Title: Fumonisin B1 versus vehicle: targeted lipids in human A549 lung cancer cells

Human A549 non-small cell lung cancer cells were treated with 2 µM fumonisin B1 or 0.1% DMSO vehicle and then grown for a day in medium with 20% fetal bovine serum and 13C-labelled serine. Fumonisin B1 is a fungal toxin usually described as a broad inhibitor of ceramide synthases, the enzymes that attach fatty acids to sphingoid bases. There are six ceramide synthase isoforms, which differ in their acyl-chain preference, and this study reports that the inhibitor acts selectively on some isoforms rather than on all of them equally. A targeted set of phospholipids and sphingolipids was quantified by reversed-phase LC-MS.

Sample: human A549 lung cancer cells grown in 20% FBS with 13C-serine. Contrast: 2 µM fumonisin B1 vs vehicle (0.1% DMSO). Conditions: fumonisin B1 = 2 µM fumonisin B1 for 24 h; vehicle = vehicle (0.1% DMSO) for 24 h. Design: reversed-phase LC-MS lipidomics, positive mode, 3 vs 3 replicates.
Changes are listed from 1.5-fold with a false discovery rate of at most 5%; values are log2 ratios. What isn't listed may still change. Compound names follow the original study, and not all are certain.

Of 28 compounds tested, 3 were higher and 3 lower in “fumonisin B1” than in “vehicle”.

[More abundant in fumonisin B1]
{"molecule": "SM 42:1;O2", "log2 fold change": "+0.8", "replicates agreeing": "3/3"}
{"molecule": "Cer 18:0;O2/24:1", "log2 fold change": "+0.7", "replicates agreeing": "3/3"}
{"molecule": "Cer 18:0;O2/24:0", "log2 fold change": "+0.7", "replicates agreeing": "3/3"}

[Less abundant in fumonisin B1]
{"compound": "Cer 18:1;O2/16:0", "log2 fold change": -2.0, "replicates agreeing": "3/3"}
{"compound": "PS 34:1", "log2 fold change": -1.3, "replicates agreeing": "3/3"}
{"compound": "PS 36:1", "log2 fold change": -0.7, "replicates agreeing": "3/3"}

The largest change is a fall in C16 ceramide (Cer 18:1;O2/16:0), consistent with inhibition of the long-chain ceramide synthases. In contrast, very-long-chain dihydroceramides (Cer 18:0;O2 with 24:0 or 24:1 acyl chains) and SM 42:1;O2 are higher, which fits chain-length-selective inhibition at this moderate dose. Two phosphatidylserines, PS 34:1 and PS 36:1, are also lower.